# PE 32:0

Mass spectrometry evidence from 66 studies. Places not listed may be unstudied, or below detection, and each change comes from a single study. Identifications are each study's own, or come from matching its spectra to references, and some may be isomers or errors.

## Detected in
liver (Mus musculus) [8 studies]
blood plasma (Homo sapiens) [6 studies]
blood serum (Homo sapiens) [3 studies]
retina (Mus musculus) [3 studies]
sciatic nerve (Mus musculus) [3 studies]
head (Drosophila melanogaster) [2 studies]
Huh-7 Lok cells (Homo sapiens) [2 studies]
feces (Homo sapiens) [2 studies]
feces (Mus musculus) [2 studies]
kidney (Mus musculus) [2 studies]
blood plasma (Mus musculus) [2 studies]
skeletal muscle (Mus musculus) [2 studies]
cerebral cortex (Mus musculus) [2 studies]
blood serum (Mus musculus) [2 studies]
feces (microbial community with Homo sapiens) [2 studies]
eggs (Aedes albopictus) [1 study]
larva (Danio rerio) [1 study]
Huh7 cells (Homo sapiens) [1 study]
subcutaneous adipose tissue (Homo sapiens) [1 study]
GSC 8-11 cells (Homo sapiens) [1 study]
pancreatic cyst fluid (Homo sapiens) [1 study]
skeletal muscle (Homo sapiens) [1 study]
muscle (Homo sapiens) [1 study]
BT-549 cells (Homo sapiens) [1 study]
22Rv1 cells (Homo sapiens) [1 study]
BE(1)N cells (Homo sapiens) [1 study]
BE(2) cells (Homo sapiens) [1 study]
CHLA-122 cells (Homo sapiens) [1 study]
CHLA-136 cells (Homo sapiens) [1 study]
CHLA-15 cells (Homo sapiens) [1 study]
CHLA-20 cells (Homo sapiens) [1 study]
COG-N-144 cells (Homo sapiens) [1 study]
COG-N-145 cells (Homo sapiens) [1 study]
hepatocytes (Homo sapiens) [1 study]
umbilical cord blood plasma (Homo sapiens) [1 study]
cord blood plasma (Homo sapiens) [1 study]
HOG cells (Homo sapiens) [1 study]
brain organoids (Homo sapiens) [1 study]
HEK293T cells (Homo sapiens) [1 study]
thyroid (Homo sapiens) [1 study]
frontal cortex (Homo sapiens) [1 study]
eye (Mus musculus) [1 study]
dorsal root ganglion (Mus musculus) [1 study]
cecal contents (Mus musculus) [1 study]
epididymal adipose tissue (Mus musculus) [1 study]
cecum (Mus musculus with Bacteroides thetaiotaomicron) [1 study]
RAW264.7 cells (Mus musculus) [1 study]
entorhinal cortex (Mus musculus) [1 study]
primary visual cortex (Mus musculus) [1 study]
cortical neurons (Mus musculus) [1 study]
CH12 cells (Mus musculus) [1 study]
lung (Mus musculus) [1 study]
lung (Mus musculus with Mycobacterium tuberculosis) [1 study]
brain (Mus musculus) [1 study]
spinal cord (Mus musculus) [1 study]
heart (Mus musculus) [1 study]
mPDAC1 cells (Mus musculus) [1 study]
pancreatic cancer cells (Mus musculus) [1 study]
CD4+ T cells (Mus musculus) [1 study]
blood plasma (Rattus norvegicus) [1 study]
supraspinatus muscle (Rattus norvegicus) [1 study]
distal colon (Rattus norvegicus) [1 study]
colon (Rattus norvegicus) [1 study]
intestinal neoplasm (Rattus norvegicus) [1 study]
cultured cells (Trypanosoma brucei brucei) [1 study]

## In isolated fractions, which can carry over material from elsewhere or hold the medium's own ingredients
frontal cortex, extracellular vesicles (Homo sapiens) [1 study]
RAW264.7 cells, dense microsomes (Mus musculus) [1 study]
RAW264.7 cells, mitochondria (Mus musculus) [1 study]
RAW264.7 cells, nucleus (Mus musculus) [1 study]
RAW264.7 cells, plasma membrane (Mus musculus) [1 study]
skeletal muscle, mitochondria (Mus musculus) [1 study]
gastrocnemius muscle, mitochondria (Rattus norvegicus) [1 study]

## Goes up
SPT knockout B. thetaiotaomicron vs wild-type B. thetaiotaomicron colonization, in caecal samples of germ-free C57BL/6 mice colonized with Bacteroides thetaiotaomicron: 4.9-fold (n=6)
exclusive enteral nutrition diet vs omnivore diet, in stool of healthy adult volunteers: 4.2-fold (n=10)
Altered Schaedler Flora colonization vs germ-free, in feces of adult C57BL/6 mice: 8.9-fold (n=7)
specific-pathogen-free microbiota vs germ-free, in feces of adult C57BL/6 mice: 8.9-fold (n=6)
aged (112 weeks) vs young (8 weeks), in liver of male C57BL/6J mice: 1.8-fold (n=5)
4 weeks after Mycobacterium tuberculosis infection vs uninfected, in lung of adult female BALB/c mice: 1.5-fold (n=6)
12 weeks after Mycobacterium tuberculosis infection vs uninfected, in lung of adult female BALB/c mice: 2-fold (n=5)
lipid-depleted vs lipid-replete serum, in RPMI, in KrasG12D; Trp53-null mouse pancreatic ductal adenocarcinoma cells (mPDAC1) cultured in RPMI-1640: 3.1-fold (n=3)

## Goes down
high-fat diet (placebo water) vs chow diet, in cecal contents of 129S1/SvImJ mice: quantified only in 129J chow (n=4)
high-fat diet (placebo water) vs chow diet, in cecal contents of 129S6/SvEvTac mice: 650-fold (n=4)
high-fat diet (placebo water) vs chow diet, in cecal contents of C57BL/6J mice: quantified only in B6 chow (n=3)
esophageal adenocarcinoma vs healthy normal esophagus, in esophageal biopsy tissue from patients: 2.2-fold (n=10)
glial Ak1 knockdown vs control, in heads of adult Drosophila melanogaster: 1.8-fold (n=3)
high fat diet vs control diet, in CHCHD10 S55L heterozygous mice, in heart of 75-day-old mice: 1.7-fold (n=8)
high-fat diet vs control diet after lactation, control diet from mother and during lactation, in liver of adult male C57BL/6JRcc mice: 2-fold (n=3)
TgLC (tamoxifen-induced LIF) vs TgL control, both fasted, in liver of TgL and TgLC transgenic mice injected with tamoxifen: 2.2-fold (n=8)